Sus scrofa NDUFA1 (NADH dehydrogenase [ubiquinone] 1 alpha subcomplex subunit 1)

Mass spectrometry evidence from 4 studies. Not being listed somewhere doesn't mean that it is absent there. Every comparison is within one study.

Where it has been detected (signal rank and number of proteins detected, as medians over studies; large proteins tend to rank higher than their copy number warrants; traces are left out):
- sperm [#980 of 1800 (1 study)]
- longissimus dorsi muscle [#2000 of 5100 (1 study)]
- pancreas [#3700 of 6900 (1 study)]
- pancreatic ductal organoids [#5600 of 8300 (1 study)]

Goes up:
- longissimus dorsi muscle of large-body Lijiang pigs; 6 months vs 0 months old, large-body Lijiang pigs: 2.5x (n=3)